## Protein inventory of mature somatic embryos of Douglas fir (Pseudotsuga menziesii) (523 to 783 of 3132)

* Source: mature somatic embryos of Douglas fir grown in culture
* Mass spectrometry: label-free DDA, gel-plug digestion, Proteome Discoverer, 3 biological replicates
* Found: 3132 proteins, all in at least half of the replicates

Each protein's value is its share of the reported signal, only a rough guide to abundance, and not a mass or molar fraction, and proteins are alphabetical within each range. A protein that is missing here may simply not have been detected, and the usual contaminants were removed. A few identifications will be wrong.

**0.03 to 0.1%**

| id | description |
| --- | --- |
| PSME_00000392-RA | copper transport protein ATX1-like |
| PSME_00000477-RA | chaperone protein ClpB1 |
| PSME_00000479-RA | DNA helicase, TBP-interacting protein |
| PSME_00001215-RA | casein kinase II subunit alpha-like isoform X2 |
| PSME_00001496-RA | cyclase-associated protein 1 |
| PSME_00001579-RA |  |
| PSME_00002089-RA | heat shock protein 83-like |
| PSME_00002449-RA | 60S ribosomal protein L7-2 |
| PSME_00002468-RA | ubiquitin domain-containing protein DSK2a-like |
| PSME_00002566-RA | dihydrolipoyllysine-residue acetyltransferase component 4 of pyruvate dehydrogenase complex, chloroplastic |
| PSME_00003145-RA | 60S ribosomal protein L4 |
| PSME_00003471-RA | 26S proteasome non-ATPase regulatory subunit 1 homolog A |
| PSME_00003891-RA | zinc finger CCCH domain-containing protein 8-like isoform X1 |
| PSME_00004334-RA | dentin sialophosphoprotein-like isoform X4 |
| PSME_00004528-RA | cytochrome c1-2, heme protein, mitochondrial |
| PSME_00005064-RA | protein disulfide isomerase-like 2-3 |
| PSME_00005262-RA | bifunctional UDP-glucose 4-epimerase and UDP-xylose 4-epimerase 1 isoform X2 |
| PSME_00005435-RA | single-stranded DNA-binding protein WHY1, chloroplastic-like isoform X2 |
| PSME_00005491-RA | ubiquitin carboxyl-terminal hydrolase 6 |
| PSME_00005604-RA | asparagine synthetase |
| PSME_00006195-RA | 26S proteasome non-ATPase regulatory subunit 12 homolog A isoform X1 |
| PSME_00006284-RA | E3 ubiquitin-protein ligase UPL1-like |
| PSME_00006291-RA | adenylate kinase 4 |
| PSME_00006320-RA | glutathione reductase, cytosolic |
| PSME_00006584-RA | dihydropyrimidine dehydrogenase |
| PSME_00007616-RA | 40S ribosomal protein SA |
| PSME_00008710-RA | chaperonin CPN60-like 2, mitochondrial-like |
| PSME_00009413-RA | ran-binding protein 1 homolog b |
| PSME_00009637-RA | glutathione S-transferase F10-like |
| PSME_00010844-RA | mitochondrial-processing peptidase subunit alpha-like |
| PSME_00010906-RA | acetolactate synthase small subunit 1, chloroplastic-like |
| PSME_00011032-RA | gamma aminobutyrate transaminase 3, chloroplastic |
| PSME_00011671-RA | exportin-7 isoform X1 |
| PSME_00011781-RA | prolyl endopeptidase |
| PSME_00011872-RA | Fatty acid biosynthesis 1 isoform 1 |
| PSME_00012753-RA | latex abundant family protein |
| PSME_00012821-RA | Uncharacterized protein isoform 3 |
| PSME_00012872-RA | Copper ion binding isoform 1 |
| PSME_00013241-RA | ATP-dependent 6-phosphofructokinase 3-like |
| PSME_00013463-RA | 28 kDa ribonucleoprotein, chloroplastic-like |
| PSME_00013486-RA | ATP synthase subunit gamma, mitochondrial |
| PSME_00013554-RA | 4-alpha-glucanotransferase DPE2 isoform X2 |
| PSME_00013615-RA | Endoplasmic reticulum vesicle transporter protein isoform 1 |
| PSME_00013867-RA | nucleosome assembly protein family |
| PSME_00014265-RA | dnaJ protein ERDJ3B-like isoform X2 |
| PSME_00014875-RA | stress responsive A/B barrel domain protein |
| PSME_00015245-RA | pentatricopeptide repeat-containing protein At4g32450, mitochondrial-like |
| PSME_00016010-RA | phosphoserine aminotransferase 1, chloroplastic-like |
| PSME_00016743-RA | alpha-1,4 glucan phosphorylase L-2 isozyme, chloroplastic/amyloplastic |
| PSME_00016870-RA | xylose isomerase-like |
| PSME_00017647-RA | cysteine synthase, chloroplastic/chromoplastic-like isoform X1 |
| PSME_00017816-RA | 60S ribosomal protein L10a-1-like |
| PSME_00017878-RA | KH domain-containing protein At5g56140 isoform X1 |
| PSME_00018456-RA | T-complex protein 1 subunit beta |
| PSME_00018671-RA | RNA-binding family protein isoform 1 |
| PSME_00018921-RA | 2-oxoglutarate dehydrogenase, mitochondrial |
| PSME_00019291-RA | 3-isopropylmalate dehydratase, small subunit |
| PSME_00019335-RA | probable aspartyl aminopeptidase isoform X1 |
| PSME_00019422-RA | 33 kDa ribonucleoprotein, chloroplastic |
| PSME_00020416-RA | purple acid phosphatase 23 |
| PSME_00020701-RA | 60S ribosomal protein L14-1 |
| PSME_00021429-RA | dihydroxy-acid dehydratase, chloroplastic |
| PSME_00022496-RA | alcohol dehydrogenase-like |
| PSME_00022612-RA | dolichyl-diphosphooligosaccharide--protein glycosyltransferase subunit 1A |
| PSME_00023288-RA | serine carboxypeptidase-like 45 |
| PSME_00023357-RA | 2-hydroxyacyl-CoA lyase |
| PSME_00023409-RA | argininosuccinate synthase, chloroplastic-like |
| PSME_00023415-RA | heterogeneous nuclear ribonucleoprotein 1 |
| PSME_00023736-RA | pyruvate dehydrogenase E1 component subunit alpha, mitochondrial |
| PSME_00024031-RA | UF642 l-GalL-responsive protein 1 |
| PSME_00025127-RA | spermidine synthase 1 |
| PSME_00025250-RA | lysM and putative peptidoglycan-binding domain-containing protein 2-like isoform X2 |
| PSME_00025506-RA | 60S ribosomal protein L8, putative |
| PSME_00025702-RA | acetyl-CoA acetyltransferase, cytosolic 1 |
| PSME_00025892-RA | far upstream element-binding protein 1-like |
| PSME_00026541-RA | reticulon-like protein B2 |
| PSME_00026950-RA | acetyl-CoA acetyltransferase, cytosolic 1 |
| PSME_00027324-RA | alanine--tRNA ligase |
| PSME_00031733-RA | cinnamoyl-CoA reductase 1 |
| PSME_00032099-RA | catalase isozyme 1-like |
| PSME_00032247-RA |  |
| PSME_00032422-RA | calreticulin isoform X2 |
| PSME_00033145-RA | 40S ribosomal protein S15 isoform X2 |
| PSME_00033349-RA | ribosomal protein L7Ae/L30e/S12e/Gadd45 family protein |
| PSME_00034343-RA | core histone H2A/H2B/H3/H4 |
| PSME_00035043-RA | hydroxyacyl-ACP Dehydrase |
| PSME_00036457-RA | diaminopimelate decarboxylase 2, chloroplastic-like |
| PSME_00036653-RA | ureidoglycolate hydrolase |
| PSME_00036688-RA |  |
| PSME_00036991-RA | not_annotated |
| PSME_00037375-RA | glucan endo-1,3-beta-glucosidase-like |
| PSME_00037484-RA | KH domain-containing protein At4g18375-like |
| PSME_00037696-RA | Dihydrolipoamide acetyltransferase component of pyruvate dehydrogenase isoform 3 |
| PSME_00038346-RA | leukotriene A-4 hydrolase homolog |
| PSME_00040315-RA | 26S proteasome regulatory subunit 4 homolog B |
| PSME_00040445-RA | poly(rC)-binding protein 4 |
| PSME_00042042-RA | plastid lipid-associated protein 3, chloroplastic-like |
| PSME_00042423-RA | 60S ribosomal protein L10 |
| PSME_00044951-RA | MLP-like protein 423 |
| PSME_00045033-RA | tubulin alpha-3 chain-like |
| PSME_00046146-RA | tryptophan synthase beta chain 1 |
| PSME_00046573-RA | probable pectinesterase 53 |
| PSME_00047366-RA | maturation protein PM3 |
| PSME_00047468-RA | probable nucleoredoxin 1 |
| PSME_00048815-RA | DNA-directed RNA polymerases II, IV and V subunit 3 |
| PSME_00048971-RA | peroxidase 5-like |
| PSME_00049163-RA | glycine-rich RNA-binding protein blt801-like |
| PSME_00049447-RA | elongation factor 1-alpha, putative |
| PSME_00050444-RA | small ubiquitin-related modifier 1 |
| PSME_00052448-RA | ADR12-2 family protein |
| PSME_00052811-RA | not_annotated |
| PSME_00053212-RA | caldesmon-like isoform X2 |
| PSME_00053438-RA | threonine synthase, chloroplastic-like |
| PSME_00054456-RA | proline-, glutamic acid- and leucine-rich protein 1-like |
| PSME_00055191-RA | not_annotated |
| PSME_00055366-RA | glycine-rich RNA-binding, abscisic acid-inducible protein isoform X1 |
| PSME_00056457-RA |  |
| PSME_00056689-RA | eukaryotic translation initiation factor 3 subunit G |

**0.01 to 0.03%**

| gene or accession | protein |
| --- | --- |
| PSME_00000090-RA | 40S ribosomal protein S4-3 |
| PSME_00000183-RA | eukaryotic translation initiation factor 2 subunit 3-like |
| PSME_00000209-RA | ATP-citrate synthase beta chain protein 2 |
| PSME_00000265-RA | xylose isomerase |
| PSME_00000652-RA | alpha/beta fold hydrolase |
| PSME_00000728-RA | Proteasome subunit beta type-6 |
| PSME_00000976-RA | hsp70-binding protein 1-like |
| PSME_00001168-RA | 3-isopropylmalate dehydratase large subunit |
| PSME_00001232-RA | GTP-binding nuclear protein Ran-A1-like |
| PSME_00001492-RA | la protein 1 |
| PSME_00001540-RA | adenylosuccinate synthetase, chloroplastic-like |
| PSME_00001574-RA | Tubulin beta-1 chain |
| PSME_00001932-RA | alanine aminotransferase 2, mitochondrial-like |
| PSME_00002215-RA | clathrin light chain 2 |
| PSME_00002451-RA | RNA polymerase II degradation factor 1-like isoform X3 |
| PSME_00002466-RA | acetylornithine deacetylase-like |
| PSME_00002506-RA | intracellular hyaluronan-binding protein 4 isoform X1 |
| PSME_00003063-RA | transcription elongation factor SPT6 |
| PSME_00003206-RA | pre-mRNA-processing factor 39 |
| PSME_00003705-RA | flowering time control protein FCA isoform X2 |
| PSME_00003916-RA | 26S protease regulatory subunit 8 homolog A |
| PSME_00005258-RA | enolase |
| PSME_00005300-RA | carbamoyl-phosphate synthase large chain, chloroplastic-like |
| PSME_00005866-RA | citrate synthase, glyoxysomal |
| PSME_00005958-RA | alpha carbonic anhydrase 7-like |
| PSME_00006154-RA | probable Xaa-Pro aminopeptidase P isoform X2 |
| PSME_00006251-RA | 26S proteasome regulatory subunit RPN13 |
| PSME_00006455-RA | 65-kDa microtubule-associated protein 1 |
| PSME_00006933-RA | polyadenylate-binding protein RBP47 isoform X2 |
| PSME_00007725-RA | cell division cycle protein 48 homolog |
| PSME_00008135-RA | elongation factor Tu, mitochondrial-like isoform X1 |
| PSME_00008343-RA | heterogeneous nuclear ribonucleoprotein F-like |
| PSME_00009009-RA | adenosylhomocysteinase 1-like isoform X1 |
| PSME_00009850-RA | transmembrane protein 214 |
| PSME_00010697-RA | flap endonuclease 1 |
| PSME_00010735-RA | ATP-dependent RNA helicase DBP2-like |
| PSME_00011086-RA | 60S ribosomal protein L7a |
| PSME_00011337-RA | stomatin-like protein 2, mitochondrial |
| PSME_00011338-RA | stomatin-like protein 2, mitochondrial |
| PSME_00011513-RA | polyadenylate-binding protein 2 |
| PSME_00011516-RA | Strictosidine synthase-like 3 |
| PSME_00011553-RA | 26S protease regulatory subunit 7 |
| PSME_00011903-RA | heat shock protein |
| PSME_00012180-RA | U-box domain-containing protein 72-like |
| PSME_00012536-RA | glutamate-1-semialdehyde 2,1-aminomutase, chloroplastic |
| PSME_00012696-RA | heterogeneous nuclear ribonucleoprotein Q-like |
| PSME_00013579-RA | DEAD-box ATP-dependent RNA helicase 56 |
| PSME_00013613-RA | GTP-binding nuclear protein Ran1B isoform X1 |
| PSME_00014230-RA | 26S proteasome non-ATPase regulatory subunit 4 homolog |
| PSME_00014373-RA | thiol protease aleurain-like |
| PSME_00014493-RA | annexin D1-like |
| PSME_00014992-RA | NAD(P)-binding Rossmann-fold superfamily protein isoform 2, partial |
| PSME_00015538-RA | probable N-acetyl-gamma-glutamyl-phosphate reductase, chloroplastic |
| PSME_00016325-RA | citrin precursor |
| PSME_00016809-RA | pyruvate dehydrogenase E1 component subunit alpha, mitochondrial |
| PSME_00017126-RA | polyadenylation and cleavage factor homolog 4 |
| PSME_00017263-RA | asparagine synthetase |
| PSME_00017784-RA | eukaryotic translation initiation factor 3 subunit B |
| PSME_00018679-RA | 70 kDa peptidyl-prolyl isomerase-like isoform X1 |
| PSME_00018978-RA | probable methionine--tRNA ligase |
| PSME_00019162-RA | probable L-ascorbate peroxidase 6, chloroplastic isoform X1 |
| PSME_00019246-RA | monodehydroascorbate reductase, chloroplastic isoform X1 |
| PSME_00019283-RA | phosphoglucomutase, chloroplastic-like isoform X1 |
| PSME_00019769-RA | 26S protease regulatory subunit 6A homolog A |
| PSME_00019987-RA | zinc finger protein GIS2 |
| PSME_00020216-RA | ATPase 1, plasma membrane-type |
| PSME_00020297-RA | acid phosphatase, putative |
| PSME_00020464-RA | phosphoglycerate kinase |
| PSME_00021033-RA | ubiquitin receptor RAD23d |
| PSME_00021431-RA | macrophage migration inhibitory factor isoform X1 |
| PSME_00021898-RA | beta-D-xylosidase 4-like |
| PSME_00022237-RA | zinc finger CCHC domain-containing protein 8 |
| PSME_00022495-RA | heterogeneous nuclear ribonucleoprotein 1-like isoform X1 |
| PSME_00023028-RA | ABC transporter B family member 15-like |
| PSME_00023602-RA | fructose-1,6-bisphosphatase, cytosolic |
| PSME_00024122-RA | non-specific lipid-transfer protein 3-like |
| PSME_00024130-RA | mannosylglycoprotein endo-beta-mannosidase-like |
| PSME_00024193-RA | coatomer subunit alpha-1 |
| PSME_00024379-RA | GEM-like protein 5 |
| PSME_00024754-RA | probable beta-D-xylosidase 7 |
| PSME_00026116-RA | NADH dehydrogenase |
| PSME_00026180-RA | golgin subfamily A member 4 isoform X3 |
| PSME_00026715-RA | 10 kDa chaperonin-like |
| PSME_00027175-RA | hydroxymethylglutaryl-CoA synthase-like isoform X2 |
| PSME_00027295-RA | early nodulin-like protein 2 |
| PSME_00027950-RA | uridine 5'-monophosphate synthase |
| PSME_00028107-RA | UDP-glucose 6-dehydrogenase 4 |
| PSME_00028587-RA | GDP-mannose-3',5'-epimerase |
| PSME_00028723-RA | polyadenylate-binding protein 5 |
| PSME_00029419-RA |  |
| PSME_00029779-RA | vacuolar-sorting receptor 3 |
| PSME_00029904-RA | bifunctional aspartate aminotransferase and glutamate/aspartate-prephenate aminotransferase-like |
| PSME_00031180-RA | ABC transporter E family member 2 |
| PSME_00031581-RA | target of Myb protein 1 |
| PSME_00032340-RA | WEB family protein At5g55860 |
| PSME_00032881-RA | lysosomal beta glucosidase-like |
| PSME_00034140-RA | probable polygalacturonase isoform X2 |
| PSME_00034362-RA | probable histone H2A.5 |
| PSME_00035333-RA | NADH--cytochrome b5 reductase 1-like |
| PSME_00035580-RA | NHP2-like protein 1 |
| PSME_00035770-RA | nuclear pore complex protein NUP50A |
| PSME_00036537-RA | probable ribose-5-phosphate isomerase 3, chloroplastic |
| PSME_00036597-RA | ATP-dependent Clp protease ATP-binding subunit clpA homolog CD4B, chloroplastic |
| PSME_00036731-RA | purple acid phosphatase 4-like |
| PSME_00037059-RA | coproporphyrinogen-III oxidase 1, chloroplastic |
| PSME_00037095-RA | mitochondrial outer membrane protein porin 5 |
| PSME_00037181-RA | programmed cell death protein 4 |
| PSME_00037551-RA | citrin precursor |
| PSME_00037609-RA | lipoamide acyltransferase component of branched-chain alpha-keto acid dehydrogenase complex, mitochondrial |
| PSME_00038015-RA | ankyrin repeat domain-containing protein 2 |
| PSME_00038475-RA | isocitrate dehydrogenase |
| PSME_00039708-RA |  |
| PSME_00039787-RA | not_annotated |
| PSME_00039818-RA | stress-related protein-like |
| PSME_00039822-RA | proteasome subunit beta type-3 |
| PSME_00040305-RA | UBP1-associated protein 2A-like |
| PSME_00040312-RA | 40S ribosomal protein S3-3-like |
| PSME_00040688-RA | serine/arginine-rich splicing factor RSZ22A-like isoform X1 |
| PSME_00041230-RA | beta-xylosidase/alpha-L-arabinofuranosidase 2 |
| PSME_00041357-RA | Histone superfamily protein |
| PSME_00041882-RA | probable histone H2B.3 |
| PSME_00042136-RA | proteasome subunit beta type-4-like |
| PSME_00043019-RA | probable glycerol-3-phosphate dehydrogenase |
| PSME_00043465-RA | glucose-6-phosphate 1-dehydrogenase, chloroplastic-like isoform X2 |
| PSME_00043603-RA | lipoxygenase homology domain-containing protein 1-like |
| PSME_00044004-RA | nitrogen regulatory protein P-II homolog |
| PSME_00044511-RA | UBP1-associated protein 2C |
| PSME_00044726-RA | GDSL esterase/lipase At5g22810 |
| PSME_00045315-RA | protein CYPRO4 |
| PSME_00045501-RA | probable ribokinase isoform X1 |
| PSME_00045874-RA | secreted protein |
| PSME_00046196-RA | ADP,ATP carrier protein 2, chloroplastic |
| PSME_00047537-RA | glucan endo-1,3-beta-glucosidase |
| PSME_00047574-RA | 40S ribosomal protein S21-2 |
| PSME_00048624-RA | transmembrane emp24 domain-containing protein p24beta3 |
| PSME_00049291-RA | profilin-1 |
| PSME_00050168-RA | deoxyuridine 5'-triphosphate nucleotidohydrolase |
| PSME_00050779-RA | protein SUPPRESSOR OF GENE SILENCING 3-like |
| PSME_00051045-RA | aspartate aminotransferase, chloroplastic isoform X1 |
| PSME_00052009-RA | truncated FRIGIDA-like protein 1 |
| PSME_00053002-RA | not_annotated |
| PSME_00055729-RA | 17.4 kDa class III heat shock protein |
| PSME_00057057-RA | serine carboxypeptidase-like enzyme |